Title: LPC 15:1

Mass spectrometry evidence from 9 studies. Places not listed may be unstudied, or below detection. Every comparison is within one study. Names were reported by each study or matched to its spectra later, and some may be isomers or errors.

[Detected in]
- mother bulb (Corydalis yanhusuo) | 1 study
- son bulb (Corydalis yanhusuo) | 1 study
- fruit (Eriobotrya japonica) | 1 study
- HEK293 cells (Homo sapiens) | 1 study
- dedifferentiated liposarcoma cells (Homo sapiens) | 1 study
- blood plasma (Homo sapiens) | 1 study
- brown adipose tissue (Mus musculus) | 1 study
- kidney (Mus musculus) | 1 study
- inguinal adipose tissue (Mus musculus) | 1 study
- perigonadal adipose tissue (Mus musculus) | 1 study
- blood serum (Rattus norvegicus) | 1 study
- optic chiasm (Xenopus laevis) | 1 study

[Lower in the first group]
- SCD inhibitor CAY10566 vs vehicle, both on low oleic acid diet [blood plasma of B16F10 melanoma-bearing C57BL/6 mice]: 2.2-fold (n=6)